## ASPN – Asporin, Bos taurus

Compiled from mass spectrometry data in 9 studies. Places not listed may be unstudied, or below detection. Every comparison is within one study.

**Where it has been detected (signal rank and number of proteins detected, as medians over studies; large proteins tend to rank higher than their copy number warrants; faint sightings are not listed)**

* long bone  #25 of 90 (1 study)
* anterior pituitary  #570 of 3800 (1 study)
* rumen epithelium  #510 of 3000 (1 study)
* blood serum  #260 of 400 (1 study)
* submandibular gland  #980 of 3100 (1 study)

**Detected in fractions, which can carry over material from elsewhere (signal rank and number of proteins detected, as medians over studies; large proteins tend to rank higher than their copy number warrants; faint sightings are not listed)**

* oviduct, decellularized extracellular matrix  #34 of 2500 (1 study)
* ovarian medulla, decellularized extracellular matrix  #45 of 2200 (1 study)
* bone, guanidine HCl extract  #43 of 620 (1 study)
* bone, hydroxylamine extract  #41 of 410 (1 study)
* ovarian cortex, decellularized extracellular matrix  #100 of 1900 (1 study)
* endometrium, decellularized extracellular matrix  #140 of 1900 (1 study)
* bone, hydroxylamine extract of residue  #72 of 290 (1 study)
* blood serum, filter-retained particles  #170 of 1100 (1 study)
* fetal bovine serum, small extracellular vesicles  #160 of 800 (1 study)

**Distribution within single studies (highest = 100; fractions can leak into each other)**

* oviduct decellularized extracellular matrix 100, ovarian medulla decellularized extracellular matrix 63, ovarian cortex decellularized extracellular matrix 20, endometrium decellularized extracellular matrix 10

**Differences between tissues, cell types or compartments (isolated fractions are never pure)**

* endometrium vs oviduct — Bos taurus decellularized extracellular matrix — 7.5x lower (n=10)
* ovarian cortex vs ovarian medulla — Bos taurus decellularized extracellular matrix — 3x lower (n=10)